Title: Similar to stefin A2 (Csta3) in Rattus norvegicus

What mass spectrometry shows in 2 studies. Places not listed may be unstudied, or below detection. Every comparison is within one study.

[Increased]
- 3 h after oleic acid vs before treatment, in lung tissue of rats: 4.8x (n=3)
- 6 h after oleic acid vs before treatment, in lung tissue of rats: 6.5x (n=3)
- cryoapplication spinal cord injury site vs intact (15 h), in spinal cord of adult Sprague-Dawley rats: 9x (n=2)